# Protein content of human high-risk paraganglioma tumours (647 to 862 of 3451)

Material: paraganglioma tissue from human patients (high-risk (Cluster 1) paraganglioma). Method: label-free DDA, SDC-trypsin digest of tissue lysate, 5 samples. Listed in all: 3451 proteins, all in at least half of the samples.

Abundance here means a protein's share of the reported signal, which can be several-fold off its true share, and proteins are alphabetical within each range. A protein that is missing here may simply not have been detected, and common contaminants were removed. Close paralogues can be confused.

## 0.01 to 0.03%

| Symbol | Name |
| --- | --- |
| ABHD10 | Palmitoyl-protein thioesterase ABHD10, mitochondrial |
| ACOT1 | Acyl-coenzyme A thioesterase 1 |
| AK1 | Adenylate kinase isoenzyme 1 |
| AK3 | GTP:AMP phosphotransferase AK3, mitochondrial |
| AK4 | Adenylate kinase 4, mitochondrial |
| AKR7A2 | Aflatoxin B1 aldehyde reductase member 2 |
| ALAD | Delta-aminolevulinic acid dehydratase |
| ALDH18A1 | Delta-1-pyrroline-5-carboxylate synthase |
| AMBP | Protein AMBP |
| ANXA7 | Annexin A7 |
| APOE | Apolipoprotein E |
| ARPC3 | Actin-related protein 2/3 complex subunit 3 |
| ATIC | Bifunctional purine biosynthesis protein ATIC |
| ATP5MG | ATP synthase F(0) complex subunit g, mitochondrial |
| ATP5MK | ATP synthase F(0) complex subunit k, mitochondrial |
| ATP5PF | ATP synthase peripheral stalk subunit F6, mitochondrial |
| ATP6V1E1 | V-type proton ATPase subunit E 1 |
| ATP6V1G1/ATP6V1G2 | V-type proton ATPase subunit G 1 |
| BASP1 | Brain acid soluble protein 1 |
| C9 | Complement component C9 |
| CADM1 | Cell adhesion molecule 1 |
| CALU | Calumenin |
| CAST | Calpastatin |
| CAT | Catalase |
| CAVIN3 | Caveolae-associated protein 3 |
| CD9 | CD9 antigen |
| CDS2 | Phosphatidate cytidylyltransferase 2 |
| CNN3 | Calponin-3 |
| COX5A | Cytochrome c oxidase subunit 5A, mitochondrial |
| CPLX2 | Complexin-2 |
| CPNE3 | Copine-3 |
| CRYAB | Alpha-crystallin B chain |
| CTNND1 | Catenin delta-1 |
| CYC1 | Cytochrome c1, heme protein, mitochondrial |
| CYGB | Cytoglobin |
| DDX5 | Probable ATP-dependent RNA helicase DDX5 |
| DECR1 | 2,4-dienoyl-CoA reductase [(3E)-enoyl-CoA-producing], mitochondrial |
| DNM2 | Dynamin-2 |
| DYNC1I2 | Cytoplasmic dynein 1 intermediate chain 2 |
| DYNLT3 | Dynein light chain Tctex-type 3 |
| EEF1D | Elongation factor 1-delta |
| EIF3L | Eukaryotic translation initiation factor 3 subunit L |
| EMILIN1 | EMILIN-1 |
| ETFB | Electron transfer flavoprotein subunit beta |
| FBLN1 | Fibulin-1 |
| GDAP1 | Ganglioside-induced differentiation-associated protein 1 |
| GFPT1 | Glutamine--fructose-6-phosphate aminotransferase [isomerizing] 1 |
| GLOD4 | Glyoxalase domain-containing protein 4 |
| GNA11 | Guanine nucleotide-binding protein subunit alpha-11 |
| GSTO1 | Glutathione S-transferase omega-1 |
| H1-10 | Histone H1.10 |
| HIBADH | 3-hydroxyisobutyrate dehydrogenase, mitochondrial |
| HNRNPA0 | Heterogeneous nuclear ribonucleoprotein A0 |
| HSD17B12 | Very-long-chain 3-oxoacyl-CoA reductase |
| HSD17B4 | Peroxisomal multifunctional enzyme type 2 |
| IDH1 | Isocitrate dehydrogenase [NADP] cytoplasmic |
| IDH3A | Isocitrate dehydrogenase [NAD] subunit alpha, mitochondrial |
| IDH3B | Isocitrate dehydrogenase [NAD] subunit beta, mitochondrial |
| ILVBL | 2-hydroxyacyl-CoA lyase 2 |
| IPO5 | Importin-5 |
| ISOC2 | Isochorismatase domain-containing protein 2 |
| ITGA1 | Integrin alpha-1 |
| LCP1 | Plastin-2 |
| MAP1A | Microtubule-associated protein 1A |
| MCCC2 | Methylcrotonoyl-CoA carboxylase beta chain, mitochondrial |
| MECP2 | Methyl-CpG-binding protein 2 |
| MFGE8 | Lactadherin |
| MTCH2 | Mitochondrial carrier homolog 2 |
| MYL12A/MYL12B | Myosin regulatory light chain 12A |
| NDUFA5 | NADH dehydrogenase [ubiquinone] 1 alpha subcomplex subunit 5 |
| NDUFA9 | NADH dehydrogenase [ubiquinone] 1 alpha subcomplex subunit 9, mitochondrial |
| NIPSNAP1 | Protein NipSnap homolog 1 |
| NOP56 | Nucleolar protein 56 |
| PAFAH1B1 | Platelet-activating factor acetylhydrolase IB subunit beta |
| PAM | Peptidyl-glycine alpha-amidating monooxygenase |
| PARP1 | Poly [ADP-ribose] polymerase 1 |
| PC | Pyruvate carboxylase, mitochondrial |
| PCSK2 | Neuroendocrine convertase 2 |
| PDLIM7 | PDZ and LIM domain protein 7 |
| PGM2 | Phosphopentomutase |
| PLVAP | Plasmalemma vesicle-associated protein |
| PPA2 | Inorganic pyrophosphatase 2, mitochondrial |
| PRKAR2A | cAMP-dependent protein kinase type II-alpha regulatory subunit |
| PSMC1 | 26S proteasome regulatory subunit 4 |
| PSMC6 | 26S proteasome regulatory subunit 10B |
| PSMD13 | 26S proteasome non-ATPase regulatory subunit 13 |
| PSMD3 | 26S proteasome non-ATPase regulatory subunit 3 |
| RAD23B | UV excision repair protein RAD23 homolog B |
| RPL10 | Large ribosomal subunit protein uL16 |
| RPL14 | Large ribosomal subunit protein eL14 |
| RPL15 | Large ribosomal subunit protein eL15 |
| RPL17 | Large ribosomal subunit protein uL22 |
| RPL27A | Large ribosomal subunit protein uL15 |
| RPL5 | Large ribosomal subunit protein uL18 |
| RPS11 | Small ribosomal subunit protein uS17 |
| RPS19 | Small ribosomal subunit protein eS19 |
| RPS2 | Small ribosomal subunit protein uS5 |
| RPS6 | Small ribosomal subunit protein eS6 |
| RRBP1 | Ribosome-binding protein 1 |
| RTRAF | RNA transcription, translation and transport factor protein |
| RUVBL1 | RuvB-like 1 |
| S100A10 | Protein S100-A10 |
| S100A6 | Protein S100-A6 |
| SCARB2 | Lysosome membrane protein 2 |
| SEC22B | Vesicle-trafficking protein SEC22b |
| SEC31A | Protein transport protein Sec31A |
| SERPING1 | Plasma protease C1 inhibitor |
| SF3B1 | Splicing factor 3B subunit 1 |
| SF3B3 | Splicing factor 3B subunit 3 |
| SPTB | Spectrin beta chain, erythrocytic |
| SUCLG1 | Succinate--CoA ligase [ADP/GDP-forming] subunit alpha, mitochondrial |
| SURF4 | Surfeit locus protein 4 |
| SYNM | Synemin |
| TARS1 | Threonine--tRNA ligase 1, cytoplasmic |
| TIMP1 | Metalloproteinase inhibitor 1 |
| TMED7 | Transmembrane emp24 domain-containing protein 7 |
| TMSB10 | Thymosin beta-10 |
| TNPO1 | Transportin-1 |
| TOMM70 | Mitochondrial import receptor subunit TOM70 |
| TPD52 | Tumor protein D52 |
| TSN | Translin |
| TXN | Thioredoxin |
| TXNL1 | Thioredoxin-like protein 1 |
| TXNRD1 | Thioredoxin reductase 1, cytoplasmic |
| U2AF2 | Splicing factor U2AF 65 kDa subunit |
| UGGT1 | UDP-glucose:glycoprotein glucosyltransferase 1 |

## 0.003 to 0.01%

| Gene name | Protein name |
| --- | --- |
| ABHD14B | Putative protein-lysine deacylase ABHD14B |
| ACO1 | Cytoplasmic aconitate hydratase |
| AFM | Afamin |
| ALYREF | THO complex subunit 4 |
| ANP32B | Acidic leucine-rich nuclear phosphoprotein 32 family member B |
| APRT | Adenine phosphoribosyltransferase |
| ATP2B4 | Plasma membrane calcium-transporting ATPase 4 |
| ATP6V0C | V-type proton ATPase 16 kDa proteolipid subunit c |
| AZGP1 | Zinc-alpha-2-glycoprotein |
| C5 | Complement C5 |
| CAPZA1 | F-actin-capping protein subunit alpha-1 |
| CCAR2 | Cell cycle and apoptosis regulator protein 2 |
| CDH13 | Cadherin-13 |
| CNPY2 | Protein canopy homolog 2 |
| COX5B | Cytochrome c oxidase subunit 5B, mitochondrial |
| CTNNB1 | Catenin beta-1 |
| CTTN | Src substrate cortactin |
| DBNL | Drebrin-like protein |
| DHX15 | ATP-dependent RNA helicase DHX15 |
| DIABLO | Diablo IAP-binding mitochondrial protein |
| DYNLL2 | Dynein light chain 2, cytoplasmic |
| EIF1 | Eukaryotic translation initiation factor 1 |
| EIF2S1 | Eukaryotic translation initiation factor 2 subunit 1 |
| EIF3B | Eukaryotic translation initiation factor 3 subunit B |
| EIF3C/EIF3CL | Eukaryotic translation initiation factor 3 subunit C |
| F9 | Coagulation factor IX |
| FAHD1 | Oxaloacetate tautomerase FAHD1, mitochondrial |
| FBL | rRNA 2'-O-methyltransferase fibrillarin |
| GSTK1 | Glutathione S-transferase kappa 1 |
| HINT2 | Adenosine 5'-monophosphoramidase HINT2 |
| HMGB2 | High mobility group protein B2 |
| HNRNPDL | Heterogeneous nuclear ribonucleoprotein D-like |
| HNRNPH2 | Heterogeneous nuclear ribonucleoprotein H2 |
| KHDRBS1 | KH domain-containing, RNA-binding, signal transduction-associated protein 1 |
| LAP3 | Cytosol aminopeptidase |
| LRRC47 | Leucine-rich repeat-containing protein 47 |
| LRRC59 | Leucine-rich repeat-containing protein 59 |
| MAPRE2 | Microtubule-associated protein RP/EB family member 2 |
| MARCKS | Myristoylated alanine-rich C-kinase substrate |
| NARS1 | Asparagine--tRNA ligase, cytoplasmic |
| NCKAP1 | Nck-associated protein 1 |
| NDUFS3 | NADH dehydrogenase [ubiquinone] iron-sulfur protein 3, mitochondrial |
| NDUFV1 | NADH dehydrogenase [ubiquinone] flavoprotein 1, mitochondrial |
| NME1 | Nucleoside diphosphate kinase A |
| NOP58 | Nucleolar protein 58 |
| OLA1 | Obg-like ATPase 1 |
| PALLD | Palladin |
| PCSK1 | Neuroendocrine convertase 1 |
| PDLIM5 | PDZ and LIM domain protein 5 |
| PPT1 | Palmitoyl-protein thioesterase 1 |
| PRPF19 | Pre-mRNA-processing factor 19 |
| PSMA7/PSMA8 | Proteasome subunit alpha type-7 |
| PSMC3 | 26S proteasome regulatory subunit 6A |
| PSMC5 | 26S proteasome regulatory subunit 8 |
| PSMD5 | 26S proteasome non-ATPase regulatory subunit 5 |
| PTGS1 | Prostaglandin G/H synthase 1 |
| PTPRN | Receptor-type tyrosine-protein phosphatase-like N |
| QARS1 | Glutamine--tRNA ligase |
| RAB27A | Ras-related protein Rab-27A |
| RBBP4 | Histone-binding protein RBBP4 |
| RBM3 | RNA-binding protein 3 |
| RCN1 | Reticulocalbin-1 |
| RNPEP | Aminopeptidase B |
| RPL11 | Large ribosomal subunit protein uL5 |
| RPL18A | Large ribosomal subunit protein eL20 |
| RPL22 | Large ribosomal subunit protein eL22 |
| RPL24 | Large ribosomal subunit protein eL24 |
| RPS14 | Small ribosomal subunit protein uS11 |
| RPS15 | Small ribosomal subunit protein uS19 |
| RPS16 | Small ribosomal subunit protein uS9 |
| RPS18 | Small ribosomal subunit protein uS13 |
| RTL1 | Retrotransposon-like protein 1 |
| S100B | Protein S100-B |
| SAMHD1 | Deoxynucleoside triphosphate triphosphohydrolase SAMHD1 |
| SAR1A | Small COPII coat GTPase SAR1A |
| SCCPDH | Saccharopine dehydrogenase-like oxidoreductase |
| SCG3 | Secretogranin-3 |
| SEC24C | Protein transport protein Sec24C |
| SELENBP1 | Methanethiol oxidase |
| SERPINF2 | Alpha-2-antiplasmin |
| SPR | Sepiapterin reductase |
| SRI | Sorcin |
| SRSF3 | Serine/arginine-rich splicing factor 3 |
| SUB1 | Activated RNA polymerase II transcriptional coactivator p15 |
| THBS1 | Thrombospondin-1 |
| TNXB | Tenascin-X |
| TPPP3 | Tubulin polymerization-promoting protein family member 3 |
| TUBA4A | Tubulin alpha-4A chain |
| UBA2 | SUMO-activating enzyme subunit 2 |
| UQCRFS1 | Cytochrome b-c1 complex subunit Rieske, mitochondrial |